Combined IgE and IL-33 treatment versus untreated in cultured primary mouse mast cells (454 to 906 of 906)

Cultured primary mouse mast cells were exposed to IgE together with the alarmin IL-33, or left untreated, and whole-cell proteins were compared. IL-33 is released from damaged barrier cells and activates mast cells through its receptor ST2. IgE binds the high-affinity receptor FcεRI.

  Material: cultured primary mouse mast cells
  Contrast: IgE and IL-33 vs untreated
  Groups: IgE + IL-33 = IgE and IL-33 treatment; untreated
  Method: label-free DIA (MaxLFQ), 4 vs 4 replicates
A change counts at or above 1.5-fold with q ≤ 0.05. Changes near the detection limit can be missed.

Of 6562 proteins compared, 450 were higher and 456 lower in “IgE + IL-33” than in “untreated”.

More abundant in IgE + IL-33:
  Prkce, Protein kinase C epsilon type [1.7-fold]
  G6pdx, Glucose-6-phosphate 1-dehydrogenase X [1.7-fold]
  Cenpb, Major centromere autoantigen B [1.7-fold]
  Gm45062, UMAP1-MVP12-associated (UMA) domain-containing 1 [1.7-fold]
  Cst7, Cystatin-F [1.7-fold]
  Mvp, Major vault protein [1.7-fold]
  Plekha2, Pleckstrin homology domain-containing family A member 2 [1.7-fold]
  Lyn, Tyrosine-protein kinase Lyn [1.7-fold]
  Tom1l1, TOM1-like protein 1 [1.7-fold]
  Gm50478, Predicted gene, 50478 [1.7-fold]
  Nf2, Merlin [1.7-fold]
  Cnn2, Calponin-2 [1.7-fold]
  Rps24, Small ribosomal subunit protein eS24 [1.7-fold]
  Mzt2, Mitotic-spindle organizing protein 2 [1.7-fold]
  Ptpn3, Tyrosine-protein phosphatase non-receptor type 3 [1.7-fold]
  Pira2, Paired-Ig-like receptor A2 [1.7-fold]
  Arhgdia, Rho GDP-dissociation inhibitor 1 [1.7-fold]
  Sec11c, Signal peptidase complex catalytic subunit SEC11C [1.7-fold]
  Yipf5, Protein YIPF5 [1.7-fold]
  Stap1, Signal-transducing adaptor protein 1 [1.7-fold]
  Vps72, Vacuolar protein sorting-associated protein 72 homolog [1.7-fold]
  Ranbp1, Ran-specific GTPase-activating protein [1.7-fold]
  Ptbp2, Polypyrimidine tract-binding protein 2 [1.7-fold]
  Ero1a, ERO1-like protein alpha [1.7-fold]
  Tmlhe, Trimethyllysine dioxygenase, mitochondrial [1.7-fold]
  Gvin1, Interferon-induced very large GTPase 1 [1.7-fold]
  4933434E20Rik, RIKEN cDNA 4933434E20 gene [1.7-fold]
  Atp13a3, Polyamine-transporting ATPase 13A3 [1.7-fold]
  Cdk18, Cyclin-dependent kinase 18 [1.7-fold]
  Otud6b, Deubiquitinase OTUD6B [1.7-fold]
  Rnf187, E3 ubiquitin-protein ligase RNF187 [1.7-fold]
  Cox7a2, Cytochrome c oxidase subunit 7A2, mitochondrial [1.7-fold]
  Akr1c13, Aldo-keto reductase family 1 member C13 [1.7-fold]
  Sts, Steryl-sulfatase [1.7-fold]
  Piezo1, Piezo-type mechanosensitive ion channel component 1 [1.7-fold]
  Raph1, Ras association (RalGDS/AF-6) and pleckstrin homology domains 1 [1.7-fold]
  Tmem160, Transmembrane protein 160 [1.7-fold]
  Cytip, Cytohesin-interacting protein [1.7-fold]
  Gba1, Lysosomal acid glucosylceramidase [1.7-fold]
  Hint2, Adenosine 5'-monophosphoramidase HINT2 [1.7-fold]
  Tanc2, Protein TANC2 [1.7-fold]
  Tes, Testin [1.7-fold]
  Eif4h, Eukaryotic translation initiation factor 4H [1.7-fold]
  Uqcrh, Cytochrome b-c1 complex subunit 6, mitochondrial [1.7-fold]
  Prorsd1, Prolyl-tRNA synthetase associated domain-containing protein 1 [1.7-fold]
  Slc35f6, Solute carrier family 35 member F6 [1.7-fold]
  Ndufs5, NADH dehydrogenase [ubiquinone] iron-sulfur protein 5 [1.7-fold]
  Mbnl1, Muscleblind-like protein 1 [1.7-fold]
  Sphk2, Sphingosine kinase 2 [1.7-fold]
  Slc30a5, Proton-coupled zinc antiporter SLC30A5 [1.7-fold]
  Pfn1, Profilin-1 [1.7-fold]
  Rras, Ras-related protein R-Ras [1.7-fold]
  Bad, Bcl2-associated agonist of cell death [1.7-fold]
  Tmco6, Transmembrane and coiled-coil domain-containing protein 6 [1.7-fold]
  Cox4i1, Cytochrome c oxidase subunit 4 isoform 1, mitochondrial [1.7-fold]
  Tpm1, Tropomyosin alpha-1 chain [1.7-fold]
  Smdt1, Essential MCU regulator, mitochondrial [1.7-fold]
  Deptor, DEP domain-containing mTOR-interacting protein [1.7-fold]
  Glcci1, Glucocorticoid-induced transcript 1 protein [1.7-fold]
  Gpsm3, G-protein-signaling modulator 3 [1.7-fold]
  Ube2d1, Ubiquitin-conjugating enzyme E2 D1 [1.7-fold]
  Copz1, Coatomer subunit zeta-1 [1.7-fold]
  Pitpnm1, Membrane-associated phosphatidylinositol transfer protein 1 [1.7-fold]
  Lbr, Delta(14)-sterol reductase LBR [1.7-fold]
  Ifitm2, Interferon-induced transmembrane protein 2 [1.7-fold]
  Ndufa5, NADH dehydrogenase [ubiquinone] 1 alpha subcomplex subunit 5 [1.7-fold]
  Arpc4, Actin-related protein 2/3 complex subunit 4 [1.6-fold]
  Acta1, Actin, alpha skeletal muscle [1.6-fold]
  Rbm14, RNA-binding protein 14 [1.6-fold]
  Slc12a4, Solute carrier family 12 member 4 [1.6-fold]
  Lgalsl, Galectin-related protein [1.6-fold]
  Gnai1, Guanine nucleotide-binding protein G(i) subunit alpha-1 [1.6-fold]
  Ndufb7, NADH dehydrogenase [ubiquinone] 1 beta subcomplex subunit 7 [1.6-fold]
  Glipr1, Glioma pathogenesis-related protein 1 [1.6-fold]
  A630001G21Rik, RIKEN cDNA A630001G21 gene [1.6-fold]
  Taf5l, TAF5-like RNA polymerase II p300/CBP-associated factor-associated factor 65 kDa subunit 5L [1.6-fold]
  Pgrmc1, Membrane-associated progesterone receptor component 1 [1.6-fold]
  Reep5, Receptor expression-enhancing protein 5 [1.6-fold]
  Tpm3, Tropomyosin alpha-3 chain [1.6-fold]
  Bcl2l1, Bcl-2-like protein 1 [1.6-fold]
  Q9CRC3, UPF0235 protein C15orf40 homolog [1.6-fold]
  Bin1, Myc box-dependent-interacting protein 1 [1.6-fold]
  Srsf1, Serine/arginine-rich splicing factor 1 [1.6-fold]
  Glrx, Glutaredoxin-1 [1.6-fold]
  Arpc3, Actin-related protein 2/3 complex subunit 3 [1.6-fold]
  Cttn, Src substrate cortactin [1.6-fold]
  Parp3, Protein mono-ADP-ribosyltransferase PARP3 [1.6-fold]
  Dip2a, Disco-interacting protein 2 homolog A [1.6-fold]
  Rpl30, Large ribosomal subunit protein eL30 [1.6-fold]
  Erp44, Endoplasmic reticulum resident protein 44 [1.6-fold]
  Apobec3, DNA dC->dU-editing enzyme APOBEC-3 [1.6-fold]
  Elob, Elongin-B [1.6-fold]
  Snx5, Sorting nexin-5 [1.6-fold]
  Eef1a2, Elongation factor 1-alpha 2 [1.6-fold]
  Fgfr1, Fibroblast growth factor receptor 1 [1.6-fold]
  Ptk2b, Protein-tyrosine kinase 2-beta [1.6-fold]
  Ten1, CST complex subunit TEN1 [1.6-fold]
  Srsf7, Serine/arginine-rich splicing factor 7 [1.6-fold]
  Pura, Transcriptional activator protein Pur-alpha [1.6-fold]
  Ganc, Neutral alpha-glucosidase C [1.6-fold]
  Tnfsf14, Tumor necrosis factor ligand superfamily member 14 [1.6-fold]
  Dnajc21, DnaJ homolog subfamily C member 21 [1.6-fold]
  Rwdd4, RWD domain-containing protein 4 [1.6-fold]
  Card19, Caspase recruitment domain-containing protein 19 [1.6-fold]
  Mcpt8, Mast cell protease 8 [1.6-fold]
  Aldh3a2, Aldehyde dehydrogenase family 3 member A2 [1.6-fold]
  Igf2r, Cation-independent mannose-6-phosphate receptor [1.6-fold]
  Acsl4, Long-chain-fatty-acid--CoA ligase 4 [1.6-fold]
  Ube3b, Ubiquitin-protein ligase E3B [1.6-fold]
  Msl2, E3 ubiquitin-protein ligase MSL2 [1.6-fold]
  Tpsb2, Tryptase beta-2 [1.6-fold]
  Rps3a, Small ribosomal subunit protein eS1 [1.6-fold]
  Galns, N-acetylgalactosamine-6-sulfatase [1.6-fold]
  Isg15, Ubiquitin-like protein ISG15 [1.6-fold]
  Rbm3, RNA-binding protein 3 [1.6-fold]
  Tor1b, Torsin-1B [1.6-fold]
  Eif5a, Eukaryotic translation initiation factor 5A-1 [1.6-fold]
  Prxl2a, Peroxiredoxin-like 2A [1.6-fold]
  Rps13, Small ribosomal subunit protein uS15 [1.6-fold]
  Degs1, Sphingolipid delta(4)-desaturase DES1 [1.6-fold]
  Fn1, Fibronectin [1.6-fold]
  Rps9, Small ribosomal subunit protein uS4 [1.6-fold]
  Cd300ld3, CMRF35-like molecule 3 [1.6-fold]
  Ccnb1, G2/mitotic-specific cyclin-B1 [1.6-fold]
  Emc2, ER membrane protein complex subunit 2 [1.6-fold]
  Spcs1, Signal peptidase complex subunit 1 [1.6-fold]
  Txndc9, Thioredoxin domain-containing protein 9 [1.6-fold]
  Dek, Protein DEK [1.6-fold]
  Ppp1r2, Protein phosphatase inhibitor 2 [1.6-fold]
  Itpkb, Kinase [1.6-fold]
  Cox6b1, Cytochrome c oxidase subunit 6B1 [1.6-fold]
  Akirin2, Akirin-2 [1.6-fold]
  Sec11a, Signal peptidase complex catalytic subunit SEC11A [1.6-fold]
  Slc25a1, Tricarboxylate transport protein, mitochondrial [1.6-fold]
  Sirt5, NAD-dependent protein deacylase sirtuin-5, mitochondrial [1.6-fold]
  Prkra, Interferon-inducible double-stranded RNA-dependent protein kinase activator A [1.6-fold]
  Adap1, ArfGAP with dual PH domains 1 [1.6-fold]
  Rps7, Small ribosomal subunit protein eS7 [1.6-fold]
  Gnb1, Guanine nucleotide-binding protein G(I)/G(S)/G(T) subunit beta-1 [1.6-fold]
  Hip1r, Huntingtin-interacting protein 1-related protein [1.6-fold]
  Cd180, CD180 antigen [1.6-fold]
  Cpd, Carboxypeptidase D [1.6-fold]
  Ghitm, Growth hormone-inducible transmembrane protein [1.6-fold]
  Myl6, Myosin light polypeptide 6 [1.6-fold]
  Cdkn2a, Cyclin-dependent kinase inhibitor 2A [1.6-fold]
  Fosl2, Fos-related antigen 2 [1.6-fold]
  Erg28, Ergosterol biosynthetic protein 28 homolog [1.6-fold]
  Ppt1, Palmitoyl-protein thioesterase 1 [1.6-fold]
  Ddt, D-dopachrome decarboxylase [1.6-fold]
  Naa10, N-alpha-acetyltransferase 10 [1.6-fold]
  Ctse, Cathepsin E [1.6-fold]
  Ppp2r2d, Serine/threonine-protein phosphatase 2A 55 kDa regulatory subunit B delta isoform [1.5-fold]
  Eloc, Elongin-C [1.5-fold]
  Spcs3, Signal peptidase complex subunit 3 [1.5-fold]
  Dusp3, Dual specificity protein phosphatase 3 [1.5-fold]
  Selenof, Selenoprotein F [1.5-fold]
  Arfgap1, ADP-ribosylation factor GTPase-activating protein 1 [1.5-fold]
  Snx18, Sorting nexin-18 [1.5-fold]
  Acta2/Actg2/Actc1, Actin, aortic smooth muscle [1.5-fold]
  Pld3, 5'-3' exonuclease PLD3 [1.5-fold]
  Tmod3, Tropomodulin-3 [1.5-fold]
  Atp2b4, Plasma membrane calcium-transporting ATPase 4 [1.5-fold]
  Abitram, Protein Abitram [1.5-fold]
  Ociad1, OCIA domain-containing protein 1 [1.5-fold]
  Creb1, Cyclic AMP-responsive element-binding protein 1 [1.5-fold]
  Tusc3, Dolichyl-diphosphooligosaccharide--protein glycosyltransferase subunit TUSC3 [1.5-fold]
  L1cam, Neural cell adhesion molecule L1 [1.5-fold]
  Bud23, 18S rRNA (guanine-N(7))-methyltransferase [1.5-fold]
  Thoc3, THO complex subunit 3 [1.5-fold]
  Micall2, MICAL-like protein 2 [1.5-fold]
  Cers2, Ceramide synthase 2 [1.5-fold]
  Oas1a, 2'-5'-oligoadenylate synthase 1A [1.5-fold]
  Eif1ad, Probable RNA-binding protein EIF1AD [1.5-fold]
  Ctsc, Dipeptidyl peptidase 1 [1.5-fold]
  Cd244, Natural killer cell receptor 2B4 [1.5-fold]
  Fnip1, Folliculin-interacting protein 1 [1.5-fold]
  Jund, Transcription factor JunD [1.5-fold]
  Tdg, G/T mismatch-specific thymine DNA glycosylase [1.5-fold]
  Ccdc50, Coiled-coil domain-containing protein 50 [1.5-fold]
  Pitpna, Phosphatidylinositol transfer protein alpha isoform [1.5-fold]
  Timm8b, Mitochondrial import inner membrane translocase subunit Tim8 B [1.5-fold]
  Cobll1, Cordon-bleu protein-like 1 [1.5-fold]
  Rit1, GTP-binding protein Rit1 [1.5-fold]
  Ppp1r11, E3 ubiquitin-protein ligase PPP1R11 [1.5-fold]
  Pcyt1a, Choline-phosphate cytidylyltransferase A [1.5-fold]
  H1-0, Histone H1.0 [1.5-fold]
  Atp2b1, Plasma membrane calcium-transporting ATPase 1 [1.5-fold]
  Hnrnpa2b1, Heterogeneous nuclear ribonucleoproteins A2/B1 [1.5-fold]
  Pcmt1, Protein-L-isoaspartate(D-aspartate) O-methyltransferase [1.5-fold]
  Sri, Sorcin [1.5-fold]
  Ywhah, 14-3-3 protein eta [1.5-fold]
  Pdgfa, Platelet-derived growth factor subunit A [1.5-fold]
  Guk1, Guanylate kinase [1.5-fold]
  Rsl24d1, Probable ribosome biogenesis protein RLP24 [1.5-fold]
  Pmm2, Phosphomannomutase 2 [1.5-fold]
  Pafah1b2, Platelet-activating factor acetylhydrolase IB subunit alpha2 [1.5-fold]
  Ssu72, RNA polymerase II subunit A C-terminal domain phosphatase SSU72 [1.5-fold]
  Myo1f, Unconventional myosin-If [1.5-fold]
  Rps8, Small ribosomal subunit protein eS8 [1.5-fold]
  Plscr1, Phospholipid scramblase 1 [1.5-fold]
  Atg4c, Cysteine protease ATG4C [1.5-fold]
  Wdfy1, WD repeat and FYVE domain-containing protein 1 [1.5-fold]
  Ap5m1, AP-5 complex subunit mu-1 [1.5-fold]
  Ctsb, Cathepsin B [1.5-fold]
  Anxa5, Annexin A5 [1.5-fold]
  Gapdh, Glyceraldehyde-3-phosphate dehydrogenase [1.5-fold]
  Ubl5, Ubiquitin-like protein 5 [1.5-fold]
  Tmed5, Transmembrane emp24 domain-containing protein 5 [1.5-fold]
  Cfdp1, Craniofacial development protein 1 [1.5-fold]
  Mtatp8, ATP synthase F(0) complex subunit 8 [1.5-fold]
  Myo1c, Unconventional myosin-Ic [1.5-fold]
  Tmem43, Transmembrane protein 43 [1.5-fold]
  Tmem120a, Transmembrane protein 120A [1.5-fold]
  Pgd, 6-phosphogluconate dehydrogenase, decarboxylating [1.5-fold]
  Apoo, MICOS complex subunit Mic26 [1.5-fold]
  Tubb5, Tubulin beta-5 chain [1.5-fold]
  Surf4, Surfeit locus protein 4 [1.5-fold]
  Mrpl41, Large ribosomal subunit protein mL41 [1.5-fold]
  Ptpn11, Tyrosine-protein phosphatase non-receptor type 11 [1.5-fold]
  Rida, 2-iminobutanoate/2-iminopropanoate deaminase [1.5-fold]
  Rpa3, Replication protein A 14 kDa subunit [1.5-fold]
  Uqcrq, Cytochrome b-c1 complex subunit 8 [1.5-fold]

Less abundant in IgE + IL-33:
  Spin1, Spindlin-1 [1.7-fold]
  Tmcc3, Transmembrane and coiled-coil domain protein 3 [1.7-fold]
  C2cd3, C2 domain-containing protein 3 [1.7-fold]
  Slc39a6, Zinc transporter ZIP6 [1.7-fold]
  Vsig10, V-set and immunoglobulin domain-containing protein 10 [1.7-fold]
  Znhit2, Zinc finger HIT domain-containing protein 2 [1.7-fold]
  Inafm2, InaF motif-containing 2 [1.7-fold]
  Sav1, Protein salvador homolog 1 [1.7-fold]
  Kif20a, Kinesin-like protein KIF20A [1.7-fold]
  Setd1b, Histone-lysine N-methyltransferase SETD1B [1.7-fold]
  Anxa3, Annexin A3 [1.7-fold]
  Mlh1, DNA mismatch repair protein Mlh1 [1.7-fold]
  Coq8b, Atypical kinase COQ8B, mitochondrial [1.7-fold]
  Gramd1a, Protein Aster-A [1.7-fold]
  Gga2, ADP-ribosylation factor-binding protein GGA2 [1.7-fold]
  Kif14, Kinesin-like protein KIF14 [1.7-fold]
  Slc16a1, Monocarboxylate transporter 1 [1.7-fold]
  Zfp607b, Zinc finger protein 607B [1.7-fold]
  Wdr43, WD repeat-containing protein 43 [1.7-fold]
  Tanc1, Protein TANC1 [1.7-fold]
  Ulbp1, UL16-binding protein 1 [1.7-fold]
  Ubxn7, UBX domain-containing protein 7 [1.7-fold]
  Nab2, NGFI-A-binding protein 2 [1.7-fold]
  Cd59a, CD59A glycoprotein [1.7-fold]
  Cadm1, Cell adhesion molecule 1 [1.7-fold]
  Mrps12, Small ribosomal subunit protein uS12m [1.7-fold]
  Phf24, PHD finger protein 24 [1.7-fold]
  Svip, Small VCP/p97-interacting protein [1.7-fold]
  Ccsap, Centriole, cilia and spindle-associated protein [1.7-fold]
  Kif2c, Kinesin-like protein KIF2C [1.7-fold]
  Ston2, Stonin-2 [1.7-fold]
  Snrpf, Small nuclear ribonucleoprotein F [1.7-fold]
  Ireb2, Iron-responsive element-binding protein 2 [1.7-fold]
  Dipk1a, Divergent protein kinase domain 1A [1.7-fold]
  Serpini1, Neuroserpin [1.7-fold]
  Ucp2, Dicarboxylate carrier UCP2 [1.7-fold]
  Tnfrsf10b, Tumor necrosis factor receptor superfamily member 10B [1.7-fold]
  Bcl7a, B-cell CLL/lymphoma 7 protein family member A [1.7-fold]
  Heca, Hdc homolog, cell cycle regulator [1.7-fold]
  Klhdc4, Kelch domain-containing protein 4 [1.7-fold]
  Entr1, Endosome-associated-trafficking regulator 1 [1.7-fold]
  Hmmr, Hyaluronan mediated motility receptor [1.7-fold]
  Tsen54, tRNA-splicing endonuclease subunit Sen54 [1.7-fold]
  Magoh/Magohb, Protein mago nashi homolog [1.7-fold]
  Efnb2, Ephrin-B2 [1.7-fold]
  Evi2a, Protein EVI2A [1.7-fold]
  Ppp1r3g, Protein phosphatase 1 regulatory subunit 3G [1.7-fold]
  Gp5, Platelet glycoprotein V [1.7-fold]
  Top2a, DNA topoisomerase 2-alpha [1.7-fold]
  Utp25, U3 small nucleolar RNA-associated protein 25 homolog [1.7-fold]
  Tp53bp1, TP53-binding protein 1 [1.7-fold]
  Dcun1d3, DCN1-like protein 3 [1.7-fold]
  Slc7a4, Cationic amino acid transporter 4 [1.7-fold]
  Ppp1r37, Protein phosphatase 1 regulatory subunit 37 [1.7-fold]
  Atad5, ATPase family AAA domain-containing protein 5 [1.7-fold]
  Pask, PAS domain-containing serine/threonine-protein kinase [1.7-fold]
  Syne2, Nesprin-2 [1.7-fold]
  Mis12, Protein MIS12 homolog [1.7-fold]
  Slc7a5, Large neutral amino acids transporter small subunit 1 [1.7-fold]
  Ndc80, Kinetochore protein NDC80 homolog [1.7-fold]
  Tent4b, Terminal nucleotidyltransferase 4B [1.7-fold]
  Lin9, Protein lin-9 homolog [1.6-fold]
  Cuedc2, CUE domain-containing protein 2 [1.6-fold]
  Efcab14, EF-hand calcium-binding domain-containing protein 14 [1.6-fold]
  Naaa, N-acylethanolamine-hydrolyzing acid amidase [1.6-fold]
  Rad51ap1, RAD51-associated protein 1 [1.6-fold]
  Ibtk, Inhibitor of Bruton tyrosine kinase [1.6-fold]
  Plekhh2, Pleckstrin homology domain-containing family H member 2 [1.6-fold]
  Snrpg, Small nuclear ribonucleoprotein G [1.6-fold]
  R3hdm4, R3H domain-containing protein 4 [1.6-fold]
  Kifc5b, Kinesin-like protein [1.6-fold]
  Gins3, DNA replication complex GINS protein PSF3 [1.6-fold]
  Cd99l2, CD99 antigen-like protein 2 [1.6-fold]
  Adi1, Acireductone dioxygenase [1.6-fold]
  Stag1, Cohesin subunit SA-1 [1.6-fold]
  Spata13, Spermatogenesis-associated protein 13 [1.6-fold]
  Rif1, Telomere-associated protein RIF1 [1.6-fold]
  Spire1, Protein spire homolog 1 [1.6-fold]
  Nle1, Notchless protein homolog 1 [1.6-fold]
  Fbrs, Probable fibrosin-1 [1.6-fold]
  Osbpl3, Oxysterol-binding protein-related protein 3 [1.6-fold]
  Mtfr2, Mitochondrial fission regulator 2 [1.6-fold]
  Ccny, Cyclin-Y [1.6-fold]
  Prim2, DNA primase large subunit [1.6-fold]
  Brf1, Transcription factor IIIB 90 kDa subunit [1.6-fold]
  Acap3, ArfGAP with coiled-coil, ankyrin repeat and PH domains 3 [1.6-fold]
  Ndufb3, NADH dehydrogenase [ubiquinone] 1 beta subcomplex subunit 3 [1.6-fold]
  Ddah2, Putative hydrolase DDAH2 [1.6-fold]
  Tma16, Translation machinery-associated protein 16 [1.6-fold]
  Fads2, Acyl-CoA 6-desaturase [1.6-fold]
  Smarcal1, SWI/SNF-related matrix-associated actin-dependent regulator of chromatin subfamily A-like protein 1 [1.6-fold]
  Prickle1, Prickle-like protein 1 [1.6-fold]
  Znrf2, E3 ubiquitin-protein ligase ZNRF2 [1.6-fold]
  Ptma, Prothymosin alpha [1.6-fold]
  Polr3e, DNA-directed RNA polymerase III subunit RPC5 [1.6-fold]
  Zc3h3, Zinc finger CCCH domain-containing protein 3 [1.6-fold]
  Nsmce3, Non-structural maintenance of chromosomes element 3 homolog [1.6-fold]
  Wdr70, WD repeat-containing protein 70 [1.6-fold]
  Nr2c1, Nuclear receptor subfamily 2 group C member 1 [1.6-fold]
  Pds5b, Sister chromatid cohesion protein PDS5 homolog B [1.6-fold]
  Gxylt1, Glucoside xylosyltransferase 1 [1.6-fold]
  Mybbp1a, Myb-binding protein 1A [1.6-fold]
  Zmynd11, Zinc finger MYND domain-containing protein 11 [1.6-fold]
  Tango2, Transport and Golgi organization 2 homolog [1.6-fold]
  Wdhd1, WD repeat and HMG-box DNA-binding protein 1 [1.6-fold]
  Cox16, Cytochrome c oxidase assembly protein COX16 homolog, mitochondrial [1.6-fold]
  Agpat3, 1-acyl-sn-glycerol-3-phosphate acyltransferase gamma [1.6-fold]
  Mrps18a, Large ribosomal subunit protein mL66 [1.6-fold]
  Inpp5d, Phosphatidylinositol 3,4,5-trisphosphate 5-phosphatase 1 [1.6-fold]
  Creb3l1, Cyclic AMP-responsive element-binding protein 3-like protein 1 [1.6-fold]
  Hunk, Hormonally up-regulated neu tumor-associated kinase [1.6-fold]
  Cntrob, Centrobin [1.6-fold]
  Cep135, Centrosomal protein of 135 kDa [1.6-fold]
  Cbx4, E3 SUMO-protein ligase CBX4 [1.6-fold]
  Eno3, Beta-enolase [1.6-fold]
  Edil3, EGF-like repeat and discoidin I-like domain-containing protein 3 [1.6-fold]
  Cebpz, CCAAT/enhancer-binding protein zeta [1.6-fold]
  Cep57, Centrosomal protein of 57 kDa [1.6-fold]
  Aldh6a1, Methylmalonate-semialdehyde/malonate-semialdehyde dehydrogenase [acylating], mitochondrial [1.6-fold]
  Icam2, Intercellular adhesion molecule 2 [1.6-fold]
  Msl3, MSL complex subunit 3 [1.6-fold]
  Gtf2h4, General transcription factor IIH subunit 4 [1.6-fold]
  Nfic, Nuclear factor 1 C-type [1.6-fold]
  Ubr1, E3 ubiquitin-protein ligase UBR1 [1.6-fold]
  Vhl, von Hippel-Lindau disease tumor suppressor [1.6-fold]
  Map2k5, Dual specificity mitogen-activated protein kinase kinase 5 [1.6-fold]
  Kansl2, KAT8 regulatory NSL complex subunit 2 [1.6-fold]
  Rbm45, RNA-binding protein 45 [1.6-fold]
  Nucks1, Nuclear ubiquitous casein and cyclin-dependent kinase substrate 1 [1.6-fold]
  Ttc14, Tetratricopeptide repeat protein 14 [1.6-fold]
  Adk, Adenosine kinase [1.6-fold]
  Bhlhe40, Class E basic helix-loop-helix protein 40 [1.6-fold]
  Mrps34, Small ribosomal subunit protein mS34 [1.6-fold]
  Slc2a1, Solute carrier family 2, facilitated glucose transporter member 1 [1.6-fold]
  Hif1an, Hypoxia-inducible factor 1-alpha inhibitor [1.6-fold]
  Znrd2, Protein ZNRD2 [1.6-fold]
  Sgf29, SAGA-associated factor 29 [1.6-fold]
  2410002F23Rik, RIKEN cDNA 2410002F23 gene [1.6-fold]
  Ccp110, Centriolar coiled-coil protein of 110 kDa [1.6-fold]
  Gpalpp1, GPALPP motifs-containing protein 1 [1.6-fold]
  Hmbox1, Homeobox-containing protein 1 [1.6-fold]
  Sumf1, Formylglycine-generating enzyme [1.6-fold]
  Nop10, H/ACA ribonucleoprotein complex subunit 3 [1.6-fold]
  Cenpx, Centromere protein X [1.6-fold]
  Dnah2, Dynein axonemal heavy chain 2 [1.6-fold]
  Zfp36l1, mRNA decay activator protein ZFP36L1 [1.6-fold]
  Orc2, Origin recognition complex subunit 2 [1.6-fold]
  Spc24, Kinetochore protein Spc24 [1.6-fold]
  Polr1h, DNA-directed RNA polymerase I subunit RPA12 [1.6-fold]
  Clic6/Clic5, Chloride intracellular channel protein 6 [1.6-fold]
  Ocrl, Inositol polyphosphate 5-phosphatase OCRL [1.6-fold]
  Urm1, Ubiquitin-related modifier 1 [1.6-fold]
  0610012G03Rik, RIKEN cDNA 0610012G03 gene [1.6-fold]
  Pole4, DNA polymerase epsilon subunit 4 [1.6-fold]
  Ferry3, FERRY endosomal RAB5 effector complex subunit 3 [1.6-fold]
  Agtpbp1, Cytosolic carboxypeptidase 1 [1.6-fold]
  Gpn1, GPN-loop GTPase 1 [1.6-fold]
  Csf1, Macrophage colony-stimulating factor 1 [1.6-fold]
  Ncapd2, Condensin complex subunit 1 [1.6-fold]
  Mlph, Melanophilin [1.6-fold]
  Epha3, Ephrin type-A receptor 3 [1.6-fold]
  Rell1, RELT-like protein 1 [1.6-fold]
  Stmn1, Stathmin [1.6-fold]
  Med4, Mediator of RNA polymerase II transcription subunit 4 [1.6-fold]
  Usp48, Ubiquitin carboxyl-terminal hydrolase 48 [1.6-fold]
  Ube2l6, Ubiquitin/ISG15-conjugating enzyme E2 L6 [1.6-fold]
  Chkb, Choline/ethanolamine kinase [1.6-fold]
  Pip4k2b, Phosphatidylinositol 5-phosphate 4-kinase type-2 beta [1.6-fold]
  Sdad1, Protein SDA1 homolog [1.6-fold]
  Mrps26, Small ribosomal subunit protein mS26 [1.6-fold]
  Ccna2, Cyclin-A2 [1.6-fold]
  Chaf1a, Chromatin assembly factor 1 subunit A [1.6-fold]
  Trmt112, Multifunctional methyltransferase subunit TRM112-like protein [1.6-fold]
  Noc4l, Nucleolar complex protein 4 homolog [1.6-fold]
  F2r, Proteinase-activated receptor 1 [1.6-fold]
  Rfx7, DNA-binding protein RFX7 [1.6-fold]
  Msh2, DNA mismatch repair protein Msh2 [1.6-fold]
  Cdca5, Sororin [1.6-fold]
  DSCC1, Sister chromatid cohesion protein DCC1 [1.5-fold]
  Homer2, Homer protein homolog 2 [1.5-fold]
  Sirpa, Tyrosine-protein phosphatase non-receptor type substrate 1 [1.5-fold]
  Baz2b, Bromodomain adjacent to zinc finger domain protein 2B [1.5-fold]
  Camkk1, Calcium/calmodulin-dependent protein kinase kinase 1 [1.5-fold]
  Eya3, Protein phosphatase EYA3 [1.5-fold]
  Gabpb2, GA-binding protein subunit beta-2 [1.5-fold]
  Mdn1, Midasin [1.5-fold]
  Psmg1, Proteasome assembly chaperone 1 [1.5-fold]
  Wdr4, tRNA (guanine-N(7)-)-methyltransferase non-catalytic subunit WDR4 [1.5-fold]
  Ccdc137, Coiled-coil domain-containing protein 137 [1.5-fold]
  Tfpt, TCF3 fusion partner homolog [1.5-fold]
  Kalrn, Kalirin [1.5-fold]
  Gtf2h1, General transcription factor IIH subunit 1 [1.5-fold]
  Tigd2, Tigger transposable element-derived protein 2 [1.5-fold]
  Tmem175, Endosomal/lysosomal proton channel TMEM175 [1.5-fold]
  Lbh, Protein LBH [1.5-fold]
  Ddx24, ATP-dependent RNA helicase DDX24 [1.5-fold]
  Cnot11, CCR4-NOT transcription complex subunit 11 [1.5-fold]
  Rad18, E3 ubiquitin-protein ligase RAD18 [1.5-fold]
  Auh, Methylglutaconyl-CoA hydratase, mitochondrial [1.5-fold]
  Timeless, Protein timeless homolog [1.5-fold]
  Mcl1, Induced myeloid leukemia cell differentiation protein Mcl-1 homolog [1.5-fold]
  Map7, Ensconsin [1.5-fold]
  Nynrin, Protein NYNRIN [1.5-fold]
  Rfc3, Replication factor C subunit 3 [1.5-fold]
  Pygo2, Pygopus 2 [1.5-fold]
  Mprip, Myosin phosphatase Rho-interacting protein [1.5-fold]
  Kctd5, BTB/POZ domain-containing protein KCTD5 [1.5-fold]
  Tmsb10, Thymosin beta-10 [1.5-fold]
  Tada2b, Transcriptional adapter [1.5-fold]
  Rab13, Ras-related protein Rab-13 [1.5-fold]
  Ncaph2, Condensin-2 complex subunit H2 [1.5-fold]
  Dbr1, Lariat debranching enzyme [1.5-fold]
  Tsn, Translin [1.5-fold]
  Tpx2, Targeting protein for Xklp2 [1.5-fold]
  Trim47, E3 ubiquitin-protein ligase TRIM47 [1.5-fold]
  Rfc5, Replication factor C subunit 5 [1.5-fold]
  Actn1, Alpha-actinin-1 [1.5-fold]
  Oxa1l, Mitochondrial inner membrane protein OXA1L [1.5-fold]
  Rrp1b, Ribosomal RNA processing protein 1 homolog B [1.5-fold]
  Atxn3, Ataxin-3 [1.5-fold]
  Sephs2, Selenide, water dikinase 2 [1.5-fold]
  Dqx1, ATP-dependent RNA helicase homolog DQX1 [1.5-fold]
  Bsg, Basigin [1.5-fold]
  Pola1, DNA polymerase alpha catalytic subunit [1.5-fold]
  Abat, 4-aminobutyrate aminotransferase, mitochondrial [1.5-fold]
  Acaa2, 3-ketoacyl-CoA thiolase, mitochondrial [1.5-fold]
  Il4r, Interleukin-4 receptor subunit alpha [1.5-fold]
  Telo2, Telomere length regulation protein TEL2 homolog [1.5-fold]
  Slc39a10, Zinc transporter ZIP10 [1.5-fold]
  D030056L22Rik, RIKEN cDNA D030056L22 gene [1.5-fold]
  Utp18, U3 small nucleolar RNA-associated protein 18 homolog [1.5-fold]